## FOXM1 (Forkhead box protein M1) in Homo sapiens

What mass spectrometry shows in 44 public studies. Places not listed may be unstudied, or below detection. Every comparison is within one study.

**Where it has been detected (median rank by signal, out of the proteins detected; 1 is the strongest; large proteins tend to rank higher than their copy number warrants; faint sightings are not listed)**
• CD8+ T cells: #1300 of 2600 (1 study)
• LM2 cells: #2700 of 7400 (1 study)
• OV81.2 cells: #2800 of 7200 (1 study)
• T-ALL cells: #3400 of 7500 (1 study)
• MCF7 cells: #4100 of 7300 (1 study)
• HEK293T cells: #4800 of 7600 (1 study)
• HaCaT cells (Homo sapiens with Human alphaherpesvirus 1): #4500 of 6600 (1 study)
• HaCaT cells: #4600 of 6600 (1 study)
• SUM159PT cells: #4800 of 7200 (1 study)
• Huh7 cells: #6400 of 11000 (1 study)
• 1321N1 cells: #6500 of 11000 (1 study)
• U2OS cells: #5900 of 8700 (1 study)
• D283 Med cells: #6300 of 9600 (1 study)
• HEK293 cells: #6600 of 9800 (2 studies, 5800 to 7400)

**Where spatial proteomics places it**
• nucleus: U2OS cells, NCI-H1975 cells, NCI-H2009 cells, NCI-H727 cells

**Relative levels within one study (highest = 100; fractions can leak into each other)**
• BT-20 cells 100, SUM149PT cells 90, CAL-51 cells 68, HCC38 cells 65, down to MDA-MB-157 cells 41
• HCC1937 cells 100, BT-549 cells 92, MDA-MB-453 cells 67, MDA-MB-468 cells 65, down to SUM185PE cells 44
• RPMI-7951 cells 100, SK-MEL-1 cells 27, SH-4 cells 21, SK-MEL-3 cells 7, down to A375 cells 2

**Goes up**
• gemcitabine (20 nM, 24 h) vs untreated [human A375 melanoma cells]: 2× (n=3)
• Sendai virus (8 h) vs uninfected [human fibroblast cells]: 1.3× (n=2)
• MLN4924 vs DMSO in complete medium [human HEK293T cells]: 1.8× (n=4)
• MLN4924 vs DMSO in cysteine-free medium [human HEK293T cells]: 1.8× (n=4)
• 8 uM Bortezomib (4 h) vs untreated, proliferative cells [human IMR90 lung fibroblasts]: 1.8× (n=4)
• squamous cell carcinoma vs adenocarcinoma [early-stage non-small cell lung cancer tumours]: 1.8× (n=32)
• large cell carcinoma vs adenocarcinoma [early-stage non-small cell lung cancer tumours]: 1.5× (n=22)
• large cell neuroendocrine carcinoma vs adenocarcinoma [early-stage non-small cell lung cancer tumours]: 2.5× (n=10)
• tamoxifen-resistant (TAMR) cells with 4-hydroxytamoxifen vs parental cells in normal medium [human MCF7 breast cancer cells]: 1.7× (n=3)
• talazoparib (50 nM, 48 h) vs DMSO [human MEL202 uveal melanoma cells with SF3B1 R625G mutation]: 1.7× (n=3)
• 3 nM carfilzomib (16 h) vs DMSO [human OPM2 multiple myeloma cells]: 1.4× (n=3)
• 500 nM brequinar (24 h) vs DMSO [human PaTu-8902 pancreatic cancer cells]: 1.5× (n=3)
• 5 uM brequinar (24 h) vs DMSO [human PaTu-8902 pancreatic cancer cells]: 1.8× (n=3)
• 500 nM brequinar (7 days) vs DMSO [human PaTu-8902 pancreatic cancer cells]: 1.7× (n=3)
• 5 uM brequinar (7 days) vs DMSO [human PaTu-8902 pancreatic cancer cells]: 1.8× (n=3)
• temozolomide for 3 days vs untreated [human U251 glioblastoma cells under continuous temozolomide treatment]: 1.5× (n=5)
• temozolomide for 6 days vs untreated [human U251 glioblastoma cells under continuous temozolomide treatment]: 1.6× (n=5)

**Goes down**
• 6 Gy irradiation (48 h) vs untreated, in PBRM1 knockout cells [human 1BR3-hTERT immortalized fibroblasts]: 3.9× (n=2)
• gefitinib (24 h) vs untreated, both with control siRNA [human A431 epidermoid carcinoma cells]: 1.4× (n=3)
• gefitinib (48 h) vs untreated, both with control siRNA [human A431 epidermoid carcinoma cells]: 2× (n=3)
• auxin-induced UPF1 depletion (15 h) vs DMSO [human HCT116 cells with auxin-inducible degron-tagged UPF1]: 1.6× (n=5)
• auxin-induced UPF1 depletion (18 h) vs DMSO [human HCT116 cells with auxin-inducible degron-tagged UPF1]: 1.8× (n=5)
• PHD2 and GSTP1 double knockout vs control [human HT29 colorectal cancer cells]: quantified only in Control (n=3)
• DMAG-17 (3 days) vs untreated [proliferative early-passage human IMR90 lung fibroblasts]: quantified only in untreated (n=3)
• serum starvation (0.01% FBS, 1 day) vs complete medium [proliferative early-passage human IMR90 lung fibroblasts]: quantified only in untreated (n=3)
• day 4 vs day 0 of neuronal differentiation [H9 human embryonic stem cells differentiating into induced neurons by NGN2 induction]: 1.7× (n=2)
• day 8 vs day 0 of neuronal differentiation [H9 human embryonic stem cells differentiating into induced neurons by NGN2 induction]: 2.3× (n=2)
• day 10 vs day 0 of neuronal differentiation [H9 human embryonic stem cells differentiating into induced neurons by NGN2 induction]: 1.9× (n=2)
• day 12 vs day 0 of neuronal differentiation [H9 human embryonic stem cells differentiating into induced neurons by NGN2 induction]: 2.1× (n=2)
• IFN-γ (48 h) vs no IFN-γ, both with PTP4A1 siRNA [human NCI-H1944 lung adenocarcinoma cells]: 1.4× (n=3)
• hypoxia vs normoxia, both at pH 6.4 [human SW1222 colorectal cancer cells]: 5.8× (n=3)
• acidic pH 6.4 vs pH 7.4, both in hypoxia [human SW1222 colorectal cancer cells]: 4.1× (n=3)

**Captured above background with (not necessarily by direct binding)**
• PLK1-3HA pull-down vs control pull-down [anti-HA pull-downs from human cultured cells arrested in mitosis with nocodazole and treated with BI-2536]: quantified only in PLK1-3HA (n=6)
• PIH1D1 BioID vs EGFP BioID, starvation [streptavidin pull-downs of BioID-labelled proteins from human Flp-In T-REx 293 cells]: quantified only in PIH1D1 starved (n=3)
• MAFG miniTurbo pull-down (DMSO) vs NLS-miniTurbo control [streptavidin pull-downs of biotinylated proteins from human HEK293T cells expressing miniTurbo fusions]: quantified only in MAFG DMSO (n=2)
• TurboID-PML wild type vs TurboID alone [streptavidin pull-downs from human U2OS cell lines stably expressing TurboID constructs]: quantified only in PML WT (n=3)
• TurboID-PML 3MAS mutant vs TurboID alone [streptavidin pull-downs from human U2OS cell lines stably expressing TurboID constructs]: quantified only in PML 3MAS (n=3)

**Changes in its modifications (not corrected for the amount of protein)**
• K105 acetylation (Q08050): MS-275 (3 µM, 24 h) vs untreated [human HAP1 cells]: 1.6× lower (n=3)
• S290 phosphorylation (Q08050): additional 10% serum (10 min) vs untreated [human SU-DHL-4 cells]: 94× higher (n=4)
• S481 phosphorylation (Q08050): MRTX1257 (24 h) vs DMSO [human NCI-H358 lung cancer cells]: 1.5× lower (n=4)
• S481 phosphorylation (Q08050): MRTX1257 (24 h) vs DMSO [human MIA PaCa-2 pancreatic cancer cells]: 2.1× lower (n=4)
• S481 phosphorylation (Q08050): DYRK1A(WT)-SFB overexpression vs parental [human RPE-1 retinal pigment epithelial cells]: 2.6× lower (n=4)
• S481 phosphorylation (Q08050): kinase-dead DYRK1A(K188R)-SFB vs wild-type DYRK1A-SFB overexpression [human RPE-1 retinal pigment epithelial cells]: 2.9× higher (n=4)
• S508 phosphorylation (Q08050): 10% serum (10 min) vs untreated [human HaCaT cells]: 2.9× lower (n=4)
• S508 phosphorylation (Q08050): 10% serum (10 min) vs untreated [human MIA PaCa-2 cells]: 3.9× lower (n=4)
• S522 phosphorylation (Q08050): MRTX1257 (24 h) vs DMSO [human NCI-H358 lung cancer cells]: 1.4× lower (n=4)
• S522 phosphorylation (Q08050): MRTX1257 (24 h) vs DMSO [human MIA PaCa-2 pancreatic cancer cells]: 2× lower (n=4)
• S522 phosphorylation (Q08050): MRTX1257 (24 h) vs DMSO [human SW837 colorectal cancer cells]: 1.4× lower (n=4)
• S522 phosphorylation (Q08050): MRTX1257 (72 h) vs DMSO [human SW837 colorectal cancer cells]: 1.6× lower (n=4)
• S610 phosphorylation (Q08050): MRTX1257 (24 h) vs DMSO [human MIA PaCa-2 pancreatic cancer cells]: 1.4× lower (n=4)
• S610 phosphorylation (Q08050): vvDD-IL2 vaccinia virus infection vs mock [human PANC-1 pancreatic carcinoma cells]: 2.6× lower (n=4)
• S613 phosphorylation (Q08050): 10% serum (10 min) vs untreated [human DLD-1 cells]: 90× lower (n=4)
• S704 phosphorylation (Q08050): orthochromatic stage vs polychromatophilic stage [FACS-sorted erythroid cells from in vitro differentiation of human CD34+ hematopoietic stem and progenitor cells]: 4.3× lower (n=4)
• S730 phosphorylation (Q08050): cisplatin for 24 h vs untreated, V5 control cells [human OVCAR5 ovarian cancer cells]: 2× higher (n=4)
• T611 phosphorylation (Q08050): MRTX1257 (24 h) vs DMSO [human MIA PaCa-2 pancreatic cancer cells]: 1.7× lower (n=4)
• T611 phosphorylation (Q08050): 10% serum (10 min) vs untreated [human MIA PaCa-2 cells]: 90× lower (n=4)
• T620 phosphorylation (Q08050): 30 min anti-IgM stimulation vs unstimulated, both with DMSO solvent [human BL-2 Burkitt lymphoma cells]: 1.6× lower (n=2)
• T620 phosphorylation (Q08050): 10% serum (10 min) vs untreated [human MIA PaCa-2 cells]: 9× lower (n=4)
• T620 phosphorylation (Q08050): vvDD-IL2 vaccinia virus infection vs mock [human PANC-1 pancreatic carcinoma cells]: 2.1× lower (n=4)
• T627 phosphorylation (Q08050): 30 min anti-IgM stimulation vs unstimulated, both with DMSO solvent [human BL-2 Burkitt lymphoma cells]: 1.3× lower (n=2)
• T627 phosphorylation (Q08050): 10% serum (10 min) vs untreated [human HaCaT cells]: 75× lower (n=4)
• T627 phosphorylation (Q08050): vvDD-IL2 vaccinia virus infection vs mock [human PANC-1 pancreatic carcinoma cells]: 1.7× lower (n=4)
• T726 phosphorylation (Q08050): DYRK1A(WT)-SFB overexpression vs parental [human RPE-1 retinal pigment epithelial cells]: quantified only in parental (n=4)
• T726 phosphorylation (Q08050): kinase-dead DYRK1A(K188R)-SFB vs wild-type DYRK1A-SFB overexpression [human RPE-1 retinal pigment epithelial cells]: quantified only in DYRK1A K188R overexpression (n=4)